== MAGUK p55 subfamily member 2 (Mpp2) in Mus musculus [Q9WV34] ==

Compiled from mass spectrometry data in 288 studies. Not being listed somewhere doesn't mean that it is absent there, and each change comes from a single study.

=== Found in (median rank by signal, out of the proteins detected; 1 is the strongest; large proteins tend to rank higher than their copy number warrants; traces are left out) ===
- olfactory bulb | #260 of 3600 (3 studies, 210 to 520)
- prefrontal cortex | #340 of 5600 (4 studies, 320 to 340)
- neural retina | #440 of 6200 (2 studies, 320 to 560)
- retina | #340 of 3000 (16 studies, middle half 250 to 580)
- cone photoreceptors | #240 of 1100 (1 study)
- dentate gyrus | #490 of 3800 (2 studies, 340 to 630)
- medial prefrontal cortex | #440 of 2400 (1 study)
- frontal cortex | #610 of 4200 (3 studies, 490 to 620)
- cerebral cortex | #640 of 4500 (15 studies, middle half 430 to 670)
- motor cortex | #450 of 2100 (1 study)
- brain | #670 of 4400 (47 studies, middle half 440 to 940)
- cultured hippocampal neurons | #720 of 4400 (1 study)
- nucleus accumbens | #490 of 1900 (3 studies, 490 to 580)
- hippocampus | #740 of 4100 (46 studies, middle half 550 to 940)
- corpus callosum | #820 of 5100 (2 studies, 480 to 1200)
- striatum | #830 of 4700 (11 studies, middle half 760 to 950)
- thalamus | #1200 of 8800 (1 study)
- mixed forebrain culture | #740 of 3300 (1 study)
- cerebellum | #770 of 3600 (11 studies, middle half 580 to 1000)
- forebrain excitatory neurons | #900 of 4700 (1 study)
- cortex | #810 of 3400 (4 studies, 370 to 1200)
- midbrain | #1000 of 5100 (1 study)
- tail tendon | #750 of 2300 (1 study)
- hippocampal neurons | #1500 of 7300 (2 studies, 1300 to 1600)
- hypothalamus | #1500 of 6200 (6 studies, 1100 to 2700)
- neural stem cells | #1500 of 6000 (2 studies, 380 to 2700)
- cerebral microvessels | #940 of 2300 (1 study)
- dentate gyrus granule cell layer | #1200 of 3700 (1 study)
- primary neurons | #2000 of 9200 (1 study)
- dorsal root ganglion | #1900 of 7900 (3 studies, 1900 to 3200)
- Purkinje cells | #1100 of 2600 (1 study)
- muscle | #1300 of 3500 (1 study)
- cortico-hippocampal neurons | #1400 of 3800 (1 study)
- forebrain | #1500 of 4700 (2 studies, 420 to 2600)
- ventral tegmental area | #1300 of 3200 (1 study)
- podocytes | #2200 of 7400 (1 study)
- mesangial cells | #1500 of 3500 (1 study)
- cortical neurons | #2000 of 6000 (5 studies, 1100 to 3300)
- brainstem | #1800 of 5000 (2 studies, 1600 to 2100)
- lung tumor | #1900 of 5000 (2 studies, 1800 to 2000)
- astrocytes | #2100 of 6200 (1 study)
- lung | #2100 of 5700 (18 studies, middle half 1300 to 2600)
- MEF cells | #2000 of 5100 (1 study)
- MIN6 cells | #2100 of 5600 (2 studies, 1400 to 2800)
- spinal cord | #1700 of 3300 (3 studies, 1500 to 2000)
- hippocampal CA pyramidal cell layer | #1800 of 3800 (1 study)
- glomeruli | #3000 of 9700 (1 study)
- MH22a cells | #2500 of 6300 (1 study)
- GT1-7 cells | #1900 of 3700 (1 study)
- Neuro-2a cells | #2800 of 7200 (2 studies, 2600 to 3000)
- pancreatic islets | #2800 of 7200 (4 studies, 1200 to 4700)
- hepatoma cells | #3100 of 8600 (1 study)
- kidney glomerulus | #3100 of 8800 (1 study)
- brain endothelial cells | #2400 of 4900 (4 studies, 1700 to 2800)
- alveolar macrophages | #2200 of 4000 (1 study)
- spleen | #3200 of 8100 (3 studies, 2300 to 4200)
- kidney | #2700 of 5900 (4 studies, 2700 to 4100)
- iKras PDAC cells | #2600 of 5100 (1 study)
- fibroblasts | #2800 of 4800 (1 study)
- brown adipose tissue | #3200 of 6100 (3 studies, 3200 to 4400)
- primary myoblasts | #2600 of 4100 (1 study)
- posterior presomitic mesoderm | #3600 of 7400 (1 study)
- circle of Willis | #2600 of 4000 (1 study)
- microglia | #3300 of 6000 (3 studies, 2700 to 3700)
- cardiomyocytes | #3200 of 5500 (1 study)
- anterior presomitic mesoderm | #3800 of 7500 (1 study)
- hippocampal graft (Homo sapiens with Mus musculus) | #3800 of 7600 (1 study)
- BV-2 cells | #4000 of 8100 (1 study)
- lung fibroblasts | #3700 of 7100 (1 study)
- somites | #3900 of 7500 (1 study)
- embryo head | #3900 of 7400 (1 study)
- CD8+ T cells | #3900 of 6700 (1 study)
- adipose tissue | #3900 of 6500 (1 study)
- NSC-34 cells | #3900 of 6300 (1 study)
- subcutaneous white adipose tissue | #4200 of 7100 (2 studies, 3600 to 4700)
- heart left ventricle | #3500 of 5000 (1 study)
- subcutaneous adipose tissue | #4700 of 8700 (1 study)
- Hepa 1-6 cells | #4500 of 7800 (1 study)
- T cells | #4600 of 7400 (1 study)
- gonadal adipose tissue | #4500 of 6400 (1 study)
- visceral adipose tissue | #5200 of 8700 (1 study)
- stomach | #4800 of 7400 (2 studies, 4400 to 5300)
- embryonic fibroblasts | #4800 of 7300 (6 studies, 3600 to 6100)

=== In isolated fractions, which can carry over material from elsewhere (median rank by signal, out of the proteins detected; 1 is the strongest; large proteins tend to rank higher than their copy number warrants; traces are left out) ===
- forebrain, integral membranes | #210 of 1900 (1 study)
- cerebral cortex, synaptoneurosomes | #380 of 5500 (2 studies, 370 to 400)
- brain, membranes | #330 of 3900 (3 studies, 310 to 560)
- retina, membranes | #270 of 2600 (2 studies, 220 to 320)
- cerebral cortex, synaptic fraction | #220 of 1700 (1 study)
- brain, extracellular vesicles | #250 of 2100 (3 studies, 240 to 660)
- cerebral cortex, synaptosomes | #450 of 6400 (2 studies, 310 to 590)
- brain, synaptic vesicles | #320 of 3100 (1 study)
- cerebral cortex, synaptic membranes | #200 of 1100 (1 study)
- hippocampus, FACS-sorted mossy fiber synaptosomes | #300 of 2400 (1 study)
- hippocampus, synaptic membranes | #340 of 2900 (1 study)
- brain, myelin | #230 of 1300 (2 studies, 190 to 280)
- striatum synaptosomes, synaptosomes | #340 of 2500 (1 study)
- frontal cortex, synaptosomes | #360 of 2800 (1 study)
- prefrontal cortex, synaptic membranes | #390 of 3100 (1 study)
- brain, synaptoneurosomes | #470 of 4300 (1 study)
- cerebellum, synaptic membranes | #420 of 3000 (1 study)
- hippocampus, synaptosomes | #550 of 4900 (4 studies, 370 to 820)
- retina outer nuclear layer, outer nuclear layer | #500 of 3200 (1 study)
- hippocampus, P2 membrane fraction | #540 of 2900 (1 study)
- brain and spinal cord, myelin | #690 of 4400 (1 study)
- synaptosomes | #570 of 3000 (1 study)
- GT1-7 cells, mitochondria | #630 of 3400 (1 study)
- lung, nuclear extract | #940 of 7400 (1 study)
- spinal cord, insoluble fraction | #680 of 3800 (1 study)
- striatum, synaptosomes | #1100 of 7800 (1 study)
- GT1-7 cells, light organelle pellet | #760 of 3500 (1 study)
- brain, mitochondria | #780 of 3100 (1 study)
- striatum, synaptic membranes | #800 of 3000 (1 study)
- inferior colliculus, synaptosome-enriched P2 fraction | #1000 of 4700 (1 study)
- cortical neuron soma, soma | #1200 of 5800 (1 study)
- cerebral cortex, cytosol | #1400 of 8200 (1 study)
- hippocampus, cytosol | #1600 of 7800 (1 study)
- brain microvessels, microvascular fragments | #1800 of 9100 (1 study)

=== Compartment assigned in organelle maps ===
- plasma membrane (UniProt gives cell projection and dendrite) | cortical neurons, E14TG2a cells

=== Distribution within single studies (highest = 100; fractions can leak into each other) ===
- mesangial cells 100
- brain 100, kidney 14, liver 9
- lung 100
- brain 100, kidney 16, liver 14
- brain 100, lung 19, subcutaneous white adipose tissue 9, bone marrow 8, down to kidney 4
- dorsal spinal cord 100, dorsal root ganglion 67, sciatic nerve 12
- olfactory bulb 100, frontal cortex 93, cerebellum 65, hippocampus 64, down to tectum 36

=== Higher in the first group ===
- 4 weeks vs 1 week of age, in brain of C57BL/6J mice: 3.1× (n=9)
- Lonp1 siRNA knockdown (48 h) vs non-targeting siRNA, in immortalized mouse embryonic fibroblasts: quantified only in LONP1 KD (n=3)
- Clpp knockout plus Lonp1 knockdown vs control, in immortalized mouse embryonic fibroblasts: quantified only in CLPP KO + LONP1 KD (n=3)
- Lonp1 siRNA knockdown vs non-targeting siRNA, both in Clpp knockout cells, in immortalized mouse embryonic fibroblasts: quantified only in CLPP KO + LONP1 KD (n=3)
- Elp3 knockout vs control, both with 50 nM rapamycin, in mouse EPP2 pancreatic cancer cells with doxycycline-induced Cas9: 3.4× (n=5)
- 50 nM rapamycin (40 h) vs DMSO in Elp3 knockout cells, in mouse EPP2 pancreatic cancer cells with doxycycline-induced Cas9: 1.9× (n=5)
- 120 h vs 0 h, in mouse embryonic stem cell-derived gastruloids: quantified only in 120 h (n=3)
- osmotic stress (sucrose 450 mosm/L, 24 h) vs control medium, both mock transfected, in mouse embryonic fibroblast (MEF) cells: 1.7× (n=5)
- osmotic stress (sucrose 450 mosm/L, 24 h) vs control medium, both Bpgm knockdown, in mouse embryonic fibroblast (MEF) cells: 1.5× (n=5)

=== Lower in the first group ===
- amyloid plaques of APPPS1-21 mice vs regions of non-transgenic littermates, in laser-microdissected brain tissue regions of mice: 2.1× (n=6)
- aged vs postnatal day 25, in brain of mice: 2.8× (n=3)
- DSS colitis day 80 vs healthy, in decellularized extracellular matrix of colon from mice: 1.9× (n=5)
- Usp30 knockout vs wild type, both restimulated with anti-CD3 for 4.5 h, in in vitro activated cytotoxic T lymphocytes from mouse, maintained in IL-2: 4.6× (n=4)
- bleomycin vs saline, in Vcan heterozygous mice, in lung tissue of mice: 1.7× (n=3)
- low arginine vs normal arginine medium, both with DMSO, in mouse MBEC4 brain microvascular endothelial cells: 1.6× (n=3)
- low arginine vs normal arginine medium, both with GCN2iB, in mouse MBEC4 brain microvascular endothelial cells: 1.5× (n=3)
- Ndufs4 knockout vs non-targeting control, in allograft tumors of mouse melanoma cells grown in C57BL/6 mice: 1.6× (n=4)

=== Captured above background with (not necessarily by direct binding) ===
- Anxa1-Cre APEX2 pull-down vs Cre-negative control, Lrrk2 G2019S vehicle, in streptavidin pull-downs of APEX2-biotinylated proteins from the substantia nigra pars compacta of adult mice with Anxa1-Cre-targeted dopamine neurons: 5.1× (n=3)
- APEX2 labeling vs APEX2-negative control, in streptavidin pull-downs from ventral midbrain of adult mice with APEX2 expressed in dopaminergic neurons: quantified only in VM APEX2 (n=4)

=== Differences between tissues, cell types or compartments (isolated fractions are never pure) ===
- amyloid plaques vs adjacent tissue, in APPPS1-21 mice, in laser-microdissected brain tissue regions of mice: 2.3× lower (n=6)
- brain capillary fraction vs whole brain lysate, in Mus musculus: 4.2× lower (n=4)
- isolated brain endothelial cells vs full brain tissue, in Mus musculus: 3.2× lower (n=4)
- dentate gyrus granule cells vs CA pyramidal cells, in Mus musculus: 2× higher (n=2)
- dorsal spinal cord vs dorsal root ganglia, in Mus musculus: 1.5× higher (n=6)
- hippocampus vs cerebral cortex, in Mus musculus: 1.6× lower (n=16)
- kidney vs brain, in Mus musculus: 7.2× lower (n=2)
- kidney vs brain, in Mus musculus: 6.3× lower (n=2)
- kidney vs liver, ZT7, in Mus musculus nuclear extract: quantified only in Kidney ZT7 (n=3)
- liver vs brain, in Mus musculus: 11× lower (n=2)
- liver vs brain, in Mus musculus: 7.1× lower (n=2)
- lung vs liver, ZT7, in Mus musculus nuclear extract: quantified only in Lung ZT7 (n=3)
- lung vs liver, ZT10, in Mus musculus nuclear extract: quantified only in Lung ZT10 (n=3)
- mesangial cells vs endothelial cells, in Mus musculus: quantified only in mesangial (n=5)
- outer nuclear layer vs photoreceptor segments, in control mice, in Mus musculus: 8.7× higher (n=6)

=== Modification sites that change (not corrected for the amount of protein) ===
- S312 phosphorylation (Q9WV34): pilocarpine-induced status epilepticus vs mock treatment, both 4 h after, diazepam given to both, in hippocampus of adult male C57BL/6N mice: 1.3× higher (n=4)
- S42 phosphorylation (Q9WV34): pilocarpine-induced status epilepticus vs mock treatment, both 4 h after, diazepam given to both, in hippocampus of adult male C57BL/6N mice: 1.5× lower (n=4)
- Y399 phosphotyrosine (Q9WV34): Fgfr2 lacking exon 18 vs full-length Fgfr2, in mouse NMuMG mammary epithelial cells stably expressing the indicated construct: 9.2× higher (n=3)